## CHLRE_06g301650v5 – Uncharacterized protein in Chlamydomonas reinhardtii

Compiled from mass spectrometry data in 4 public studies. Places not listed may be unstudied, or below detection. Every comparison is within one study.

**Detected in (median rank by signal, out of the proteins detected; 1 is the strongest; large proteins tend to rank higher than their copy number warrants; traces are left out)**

- cultured cells	#3300 of 7000 (2 studies, 780 to 5900)

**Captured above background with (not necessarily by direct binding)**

- HA-tagged uL5 pull-down (chloramphenicol) vs untagged control pull-down, in anti-HA pull-downs from Chlamydomonas reinhardtii cells: quantified only in uL5 chloramphenicol (n=3)
- uL5c-HA pull-down vs untagged control, both at 25 °C, in anti-HA pull-downs of plastid ribosomes (uL5c-HA) from Chlamydomonas reinhardtii CC-1690 cells vs anti-HA pull-downs from Chlamydomonas reinhardtii CC-1690 cells without HA-tagged protein: quantified only in L5-HA 25C (n=3)
- uL5c-HA pull-down vs untagged control, both after 15 min at 40 °C, in anti-HA pull-downs of plastid ribosomes (uL5c-HA) from Chlamydomonas reinhardtii CC-1690 cells vs anti-HA pull-downs from Chlamydomonas reinhardtii CC-1690 cells without HA-tagged protein: quantified only in L5-HA 15 min heat (n=3)
- uL5c-HA pull-down vs untagged control, both after 180 min at 40 °C, in anti-HA pull-downs of plastid ribosomes (uL5c-HA) from Chlamydomonas reinhardtii CC-1690 cells vs anti-HA pull-downs from Chlamydomonas reinhardtii CC-1690 cells without HA-tagged protein: quantified only in L5-HA 180 min heat (n=3)